Title: Brain amino acids in 5-day-old versus newly emerged honeybee workers (Apis mellifera)

Brains of five-day-old worker honeybees were compared with brains of workers collected on the day of adult emergence, from the same hives. Day five falls within the establishment phase of the gut microbiota. Amino acids were measured by targeted LC-MS/MS.

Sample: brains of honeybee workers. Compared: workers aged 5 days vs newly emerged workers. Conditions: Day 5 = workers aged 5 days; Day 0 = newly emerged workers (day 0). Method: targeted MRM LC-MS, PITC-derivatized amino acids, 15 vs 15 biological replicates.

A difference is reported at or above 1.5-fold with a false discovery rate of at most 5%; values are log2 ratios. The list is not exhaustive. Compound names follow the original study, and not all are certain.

Of 21 compounds tested, 6 were higher and 4 lower in “Day 5” than in “Day 0”.

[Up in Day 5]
metabolite	log2 fold change	consistent replicates
Proline	+1.9	15/15
Histidine	+1.4	15/15
Threonine	+1.1	15/15
Serine	+0.9	15/15
Glutamine	+0.9	15/15
Alanine	+0.7	14/15

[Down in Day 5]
metabolite	log2 fold change	consistent replicates
Tryptophan	-2.7	15/15
Phenylalanine	-2.0	15/15
Tyrosine	-2.0	15/15
Lysine	-1.2	15/15

The aromatic amino acids fall most, with tryptophan about 6.7-fold lower and tyrosine and phenylalanine about fourfold lower. Lysine also decreases. Proline, histidine, threonine, serine and glutamine are higher than at emergence.